== Proteins in formalin-fixed non-diseased human kidney tissue (1 to 138 of 832) ==

Formalin-fixed, paraffin-embedded kidney tissue from donors without kidney disease was deparaffinized, its formalin cross-links were reversed, and the extracted proteins were digested and measured by label-free mass spectrometry. These samples were the reference group in a study of diabetic kidney disease.

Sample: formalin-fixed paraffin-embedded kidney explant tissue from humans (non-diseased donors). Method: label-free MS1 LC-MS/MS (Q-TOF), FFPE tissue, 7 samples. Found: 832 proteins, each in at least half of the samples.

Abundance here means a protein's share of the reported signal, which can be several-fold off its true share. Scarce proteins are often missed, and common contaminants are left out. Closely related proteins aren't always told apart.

{"gene": "ALB", "accession": "P02768", "description": "Albumin", "abundance (%)": 11}
{"gene": "HBB", "accession": "P68871", "description": "Hemoglobin subunit beta", "abundance (%)": 9.5}
{"gene": "HBA1", "accession": "P69905", "description": "Hemoglobin subunit alpha", "abundance (%)": 8}
{"gene": "ACTA2", "accession": "P62736", "description": "Actin, aortic smooth muscle", "abundance (%)": 3.6}
{"gene": "GAPDH", "accession": "P04406", "description": "Glyceraldehyde-3-phosphate dehydrogenase", "abundance (%)": 1.3}
{"gene": "ACTB", "accession": "P60709", "description": "Actin, cytoplasmic 1", "abundance (%)": 1.1}
{"gene": "ATP5F1B", "accession": "P06576", "description": "ATP synthase F(1) complex subunit beta, mitochondrial", "abundance (%)": 1.1}
{"gene": "GATM", "accession": "P50440", "description": "Glycine amidinotransferase, mitochondrial", "abundance (%)": 0.94}
{"gene": "H4C1", "accession": "P62805", "description": "Histone H4", "abundance (%)": 0.91}
{"gene": "ATP5F1A", "accession": "P25705", "description": "ATP synthase F(1) complex subunit alpha, mitochondrial", "abundance (%)": 0.91}
{"gene": "H2BC1", "accession": "Q96A08", "description": "Histone H2B type 1-A", "abundance (%)": 0.85}
{"gene": "ACAT1", "accession": "P24752", "description": "Acetyl-CoA acetyltransferase, mitochondrial", "abundance (%)": 0.81}
{"gene": "ENO1", "accession": "P06733", "description": "Alpha-enolase", "abundance (%)": 0.78}
{"gene": "ALDOB", "accession": "P05062", "description": "Fructose-bisphosphate aldolase B", "abundance (%)": 0.77}
{"gene": "IGHG1", "accession": "P01857", "description": "Immunoglobulin heavy constant gamma 1", "abundance (%)": 0.7}
{"gene": "ALDH6A1", "accession": "Q02252", "description": "Methylmalonate-semialdehyde/malonate-semialdehyde dehydrogenase [acylating], mitochondrial", "abundance (%)": 0.68}
{"gene": "HSPG2", "accession": "P98160", "description": "Basement membrane-specific heparan sulfate proteoglycan core protein", "abundance (%)": 0.65}
{"gene": "ACY1", "accession": "Q03154", "description": "Aminoacylase-1", "abundance (%)": 0.64}
{"gene": "LDHB", "accession": "P07195", "description": "L-lactate dehydrogenase B chain", "abundance (%)": 0.64}
{"gene": "H2AC1", "accession": "Q96QV6", "description": "Histone H2A type 1-A", "abundance (%)": 0.64}
{"gene": "ASS1", "accession": "P00966", "description": "Argininosuccinate synthase", "abundance (%)": 0.61}
{"gene": "SERPINA1", "accession": "P01009", "description": "Alpha-1-antitrypsin", "abundance (%)": 0.6}
{"gene": "TUBA1A", "accession": "Q71U36", "description": "Tubulin alpha-1A chain", "abundance (%)": 0.56}
{"gene": "IDH2", "accession": "P48735", "description": "Isocitrate dehydrogenase [NADP], mitochondrial", "abundance (%)": 0.53}
{"gene": "VIM", "accession": "P08670", "description": "Vimentin", "abundance (%)": 0.52}
{"gene": "C3", "accession": "P01024", "description": "Complement C3", "abundance (%)": 0.51}
{"gene": "HSPD1", "accession": "P10809", "description": "60 kDa heat shock protein, mitochondrial", "abundance (%)": 0.51}
{"gene": "PEBP1", "accession": "P30086", "description": "Phosphatidylethanolamine-binding protein 1", "abundance (%)": 0.49}
{"gene": "COL6A3", "accession": "P12111", "description": "Collagen alpha-3(VI) chain", "abundance (%)": 0.47}
{"gene": "PKM", "accession": "P14618", "description": "Pyruvate kinase PKM", "abundance (%)": 0.47}
{"gene": "ACAA2", "accession": "P42765", "description": "3-ketoacyl-CoA thiolase, mitochondrial", "abundance (%)": 0.45}
{"gene": "GLUD1", "accession": "P00367", "description": "Glutamate dehydrogenase 1, mitochondrial", "abundance (%)": 0.44}
{"gene": "GSTA1", "accession": "P08263", "description": "Glutathione S-transferase A1", "abundance (%)": 0.44}
{"gene": "EEF1A1", "accession": "P68104", "description": "Elongation factor 1-alpha 1", "abundance (%)": 0.42}
{"gene": "H2BC3", "accession": "P33778", "description": "Histone H2B type 1-B", "abundance (%)": 0.42}
{"gene": "ACTR1A", "accession": "P61163", "description": "Alpha-centractin", "abundance (%)": 0.4}
{"gene": "FLNA", "accession": "P21333", "description": "Filamin-A", "abundance (%)": 0.4}
{"gene": "BHMT", "accession": "Q93088", "description": "Betaine--homocysteine S-methyltransferase 1", "abundance (%)": 0.38}
{"gene": "TUBB2A", "accession": "Q13885", "description": "Tubulin beta-2A chain", "abundance (%)": 0.35}
{"gene": "ALDH4A1", "accession": "P30038", "description": "Delta-1-pyrroline-5-carboxylate dehydrogenase, mitochondrial", "abundance (%)": 0.35}
{"gene": "ACO2", "accession": "Q99798", "description": "Aconitate hydratase, mitochondrial", "abundance (%)": 0.32}
{"gene": "ANPEP", "accession": "P15144", "description": "Aminopeptidase N", "abundance (%)": 0.31}
{"gene": "ATP1A1", "accession": "P05023", "description": "Sodium/potassium-transporting ATPase subunit alpha-1", "abundance (%)": 0.31}
{"gene": "PCK2", "accession": "Q16822", "description": "Phosphoenolpyruvate carboxykinase [GTP], mitochondrial", "abundance (%)": 0.31}
{"gene": "PGK1", "accession": "P00558", "description": "Phosphoglycerate kinase 1", "abundance (%)": 0.31}
{"gene": "APOA1", "accession": "P02647", "description": "Apolipoprotein A-I", "abundance (%)": 0.3}
{"gene": "KRT18", "accession": "P05783", "description": "Keratin, type I cytoskeletal 18", "abundance (%)": 0.29}
{"gene": "MYH9", "accession": "P35579", "description": "Myosin-9", "abundance (%)": 0.29}
{"gene": "CRYAB", "accession": "P02511", "description": "Alpha-crystallin B chain", "abundance (%)": 0.28}
{"gene": "LMNA", "accession": "P02545", "description": "Prelamin-A/C", "abundance (%)": 0.28}
{"gene": "TPI1", "accession": "P60174", "description": "Triosephosphate isomerase", "abundance (%)": 0.28}
{"gene": "KRT8", "accession": "P05787", "description": "Keratin, type II cytoskeletal 8", "abundance (%)": 0.28}
{"gene": "ACSM2A", "accession": "Q08AH3", "description": "Acyl-coenzyme A synthetase ACSM2A, mitochondrial", "abundance (%)": 0.28}
{"gene": "CCT2", "accession": "P78371", "description": "T-complex protein 1 subunit beta", "abundance (%)": 0.28}
{"gene": "MDH2", "accession": "P40926", "description": "Malate dehydrogenase, mitochondrial", "abundance (%)": 0.28}
{"gene": "HSPA9", "accession": "P38646", "description": "Stress-70 protein, mitochondrial", "abundance (%)": 0.28}
{"gene": "PRDX1", "accession": "Q06830", "description": "Peroxiredoxin-1", "abundance (%)": 0.27}
{"gene": "CRYZ", "accession": "Q08257", "description": "Quinone oxidoreductase", "abundance (%)": 0.27}
{"gene": "SLC25A4", "accession": "P12235", "description": "ADP/ATP translocase 1", "abundance (%)": 0.27}
{"gene": "H2AC4", "accession": "P04908", "description": "Histone H2A type 1-B/E", "abundance (%)": 0.27}
{"gene": "PCK1", "accession": "P35558", "description": "Phosphoenolpyruvate carboxykinase, cytosolic [GTP]", "abundance (%)": 0.27}
{"gene": "TF", "accession": "P02787", "description": "Serotransferrin", "abundance (%)": 0.27}
{"gene": "ALDH2", "accession": "P05091", "description": "Aldehyde dehydrogenase, mitochondrial", "abundance (%)": 0.26}
{"gene": "ECHS1", "accession": "P30084", "description": "Enoyl-CoA hydratase, mitochondrial", "abundance (%)": 0.26}
{"gene": "EZR", "accession": "P15311", "description": "Ezrin", "abundance (%)": 0.25}
{"gene": "ALDH1A1", "accession": "P00352", "description": "Aldehyde dehydrogenase 1A1", "abundance (%)": 0.25}
{"gene": "HSPB1", "accession": "P04792", "description": "Heat shock protein beta-1", "abundance (%)": 0.24}
{"gene": "ALDOA", "accession": "P04075", "description": "Fructose-bisphosphate aldolase A", "abundance (%)": 0.23}
{"gene": "HSPE1", "accession": "P61604", "description": "10 kDa heat shock protein, mitochondrial", "abundance (%)": 0.23}
{"gene": "PFKL", "accession": "P17858", "description": "ATP-dependent 6-phosphofructokinase, liver type", "abundance (%)": 0.23}
{"gene": "AKR1A1", "accession": "P14550", "description": "Aldo-keto reductase family 1 member A1", "abundance (%)": 0.23}
{"gene": "LDHA", "accession": "P00338", "description": "L-lactate dehydrogenase A chain", "abundance (%)": 0.23}
{"gene": "HBD", "accession": "P02042", "description": "Hemoglobin subunit delta", "abundance (%)": 0.23}
{"gene": "ACTN1", "accession": "P12814", "description": "Alpha-actinin-1", "abundance (%)": 0.23}
{"gene": "AGMAT", "accession": "Q9BSE5", "description": "Guanidino acid hydrolase, mitochondrial", "abundance (%)": 0.23}
{"gene": "TAGLN", "accession": "Q01995", "description": "Transgelin", "abundance (%)": 0.22}
{"gene": "HNRNPAB", "accession": "Q99729", "description": "Heterogeneous nuclear ribonucleoprotein A/B", "abundance (%)": 0.22}
{"gene": "CLTC", "accession": "Q00610", "description": "Clathrin heavy chain 1", "abundance (%)": 0.22}
{"gene": "TLN1", "accession": "Q9Y490", "description": "Talin-1", "abundance (%)": 0.22}
{"gene": "TUBB4B", "accession": "P68371", "description": "Tubulin beta-4B chain", "abundance (%)": 0.22}
{"gene": "CNDP2", "accession": "Q96KP4", "description": "Cytosolic non-specific dipeptidase", "abundance (%)": 0.22}
{"gene": "TUFM", "accession": "P49411", "description": "Elongation factor Tu, mitochondrial", "abundance (%)": 0.21}
{"gene": "AIFM1", "accession": "O95831", "description": "Apoptosis-inducing factor 1, mitochondrial", "abundance (%)": 0.21}
{"gene": "PPIA", "accession": "P62937", "description": "Peptidyl-prolyl cis-trans isomerase A", "abundance (%)": 0.21}
{"gene": "TPM1", "accession": "P09493", "description": "Tropomyosin alpha-1 chain", "abundance (%)": 0.21}
{"gene": "COL6A1", "accession": "P12109", "description": "Collagen alpha-1(VI) chain", "abundance (%)": 0.2}
{"gene": "UBA52", "accession": "P62987", "description": "Ubiquitin-ribosomal protein eL40 fusion protein", "abundance (%)": 0.2}
{"gene": "PRDX6", "accession": "P30041", "description": "Peroxiredoxin-6", "abundance (%)": 0.19}
{"gene": "PRDX2", "accession": "P32119", "description": "Peroxiredoxin-2", "abundance (%)": 0.19}
{"gene": "HADHB", "accession": "P55084", "description": "Trifunctional enzyme subunit beta, mitochondrial", "abundance (%)": 0.19}
{"gene": "ACTN4", "accession": "O43707", "description": "Alpha-actinin-4", "abundance (%)": 0.19}
{"gene": "ANXA5", "accession": "P08758", "description": "Annexin A5", "abundance (%)": 0.18}
{"gene": "HADHA", "accession": "P40939", "description": "Trifunctional enzyme subunit alpha, mitochondrial", "abundance (%)": 0.18}
{"gene": "NHERF1", "accession": "O14745", "description": "Na(+)/H(+) exchange regulatory cofactor NHE-RF1", "abundance (%)": 0.18}
{"gene": "CBR1", "accession": "P16152", "description": "Carbonyl reductase [NADPH] 1", "abundance (%)": 0.18}
{"gene": "FGA", "accession": "P02671", "description": "Fibrinogen alpha chain", "abundance (%)": 0.18}
{"gene": "IGKC", "accession": "P01834", "description": "Immunoglobulin kappa constant", "abundance (%)": 0.18}
{"gene": "C11orf54", "accession": "Q9H0W9", "description": "Ester hydrolase C11orf54", "abundance (%)": 0.18}
{"gene": "FTL", "accession": "P02792", "description": "Ferritin light chain", "abundance (%)": 0.17}
{"gene": "ACADM", "accession": "P11310", "description": "Medium-chain specific acyl-CoA dehydrogenase, mitochondrial", "abundance (%)": 0.17}
{"gene": "ANXA2", "accession": "P07355", "description": "Annexin A2", "abundance (%)": 0.16}
{"gene": "AK4", "accession": "P27144", "description": "Adenylate kinase 4, mitochondrial", "abundance (%)": 0.16}
{"gene": "ECH1", "accession": "Q13011", "description": "Delta(3,5)-Delta(2,4)-dienoyl-CoA isomerase, mitochondrial", "abundance (%)": 0.16}
{"gene": "FBP1", "accession": "P09467", "description": "Fructose-1,6-bisphosphatase 1", "abundance (%)": 0.16}
{"gene": "LRP2", "accession": "P98164", "description": "Low-density lipoprotein receptor-related protein 2", "abundance (%)": 0.16}
{"gene": "CA2", "accession": "P00918", "description": "Carbonic anhydrase 2", "abundance (%)": 0.16}
{"gene": "COL4A2", "accession": "P08572", "description": "Collagen alpha-2(IV) chain", "abundance (%)": 0.16}
{"gene": "MYH10", "accession": "P35580", "description": "Myosin-10", "abundance (%)": 0.15}
{"gene": "EHHADH", "accession": "Q08426", "description": "Peroxisomal bifunctional enzyme", "abundance (%)": 0.15}
{"gene": "CMBL", "accession": "Q96DG6", "description": "Carboxymethylenebutenolidase homolog", "abundance (%)": 0.15}
{"gene": "FGG", "accession": "P02679", "description": "Fibrinogen gamma chain", "abundance (%)": 0.15}
{"gene": "IDH1", "accession": "O75874", "description": "Isocitrate dehydrogenase [NADP] cytoplasmic", "abundance (%)": 0.15}
{"gene": "GSTP1", "accession": "P09211", "description": "Glutathione S-transferase P", "abundance (%)": 0.15}
{"gene": "DCXR", "accession": "Q7Z4W1", "description": "L-xylulose reductase", "abundance (%)": 0.15}
{"gene": "COL4A1", "accession": "P02462", "description": "Collagen alpha-1(IV) chain", "abundance (%)": 0.15}
{"gene": "GLYAT", "accession": "Q6IB77", "description": "Glycine N-acyltransferase", "abundance (%)": 0.15}
{"gene": "PRDX3", "accession": "P30048", "description": "Thioredoxin-dependent peroxide reductase, mitochondrial", "abundance (%)": 0.15}
{"gene": "MT-CO2", "accession": "P00403", "description": "Cytochrome c oxidase subunit 2", "abundance (%)": 0.14}
{"gene": "MIF", "accession": "P14174", "description": "Macrophage migration inhibitory factor", "abundance (%)": 0.14}
{"gene": "CAT", "accession": "P04040", "description": "Catalase", "abundance (%)": 0.14}
{"gene": "PARK7", "accession": "Q99497", "description": "Parkinson disease protein 7", "abundance (%)": 0.14}
{"gene": "ALDH9A1", "accession": "P49189", "description": "4-trimethylaminobutyraldehyde dehydrogenase", "abundance (%)": 0.14}
{"gene": "CA1", "accession": "P00915", "description": "Carbonic anhydrase 1", "abundance (%)": 0.14}
{"gene": "SHMT1", "accession": "P34896", "description": "Serine hydroxymethyltransferase, cytosolic", "abundance (%)": 0.14}
{"gene": "GPI", "accession": "P06744", "description": "Glucose-6-phosphate isomerase", "abundance (%)": 0.14}
{"gene": "H1-2", "accession": "P16403", "description": "Histone H1.2", "abundance (%)": 0.14}
{"gene": "SOD1", "accession": "P00441", "description": "Superoxide dismutase [Cu-Zn]", "abundance (%)": 0.13}
{"gene": "SPTBN1", "accession": "Q01082", "description": "Spectrin beta chain, non-erythrocytic 1", "abundance (%)": 0.13}
{"gene": "CTNNA1", "accession": "P35221", "description": "Catenin alpha-1", "abundance (%)": 0.13}
{"gene": "GOT2", "accession": "P00505", "description": "Aspartate aminotransferase, mitochondrial", "abundance (%)": 0.13}
{"gene": "SUCLG2", "accession": "Q96I99", "description": "Succinate--CoA ligase [GDP-forming] subunit beta, mitochondrial", "abundance (%)": 0.13}
{"gene": "HADH", "accession": "Q16836", "description": "Hydroxyacyl-coenzyme A dehydrogenase, mitochondrial", "abundance (%)": 0.13}
{"gene": "SHMT2", "accession": "P34897", "description": "Serine hydroxymethyltransferase, mitochondrial", "abundance (%)": 0.13}
{"gene": "ETFB", "accession": "P38117", "description": "Electron transfer flavoprotein subunit beta", "abundance (%)": 0.13}
{"gene": "TUBA1B", "accession": "P68363", "description": "Tubulin alpha-1B chain", "abundance (%)": 0.13}
{"gene": "UQCRC2", "accession": "P22695", "description": "Cytochrome b-c1 complex subunit 2, mitochondrial", "abundance (%)": 0.13}
{"gene": "ATP5PO", "accession": "P48047", "description": "ATP synthase peripheral stalk subunit OSCP, mitochondrial", "abundance (%)": 0.13}
{"gene": "AKR1B1", "accession": "P15121", "description": "Aldo-keto reductase family 1 member B1", "abundance (%)": 0.13}

Blood proteins, chiefly albumin and haemoglobin, rank at the top, which is expected in a richly perfused organ like the kidney. Below them come proximal tubule metabolic enzymes such as glycine amidinotransferase (GATM), aldolase B, aminoacylase-1, argininosuccinate synthase and betaine–homocysteine methyltransferase, along with many mitochondrial proteins. Several actin and histone entries likely share peptides with their common forms, so their isoform assignments are uncertain.